**PGD – Phosphogluconate dehydrogenase in Chlorocebus sabaeus**

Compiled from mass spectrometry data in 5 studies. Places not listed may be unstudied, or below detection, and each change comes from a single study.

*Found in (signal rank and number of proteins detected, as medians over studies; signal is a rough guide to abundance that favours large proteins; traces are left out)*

COS-7 cells  no. 800 of 7900 (1 study)
Vero E6 cells (Chlorocebus sabaeus with Severe acute respiratory syndrome coronavirus 2)  no. 900 of 4300 (4 studies, 870 to 1900)
Vero E6 cells  no. 1900 of 5100 (2 studies, 1800 to 2000)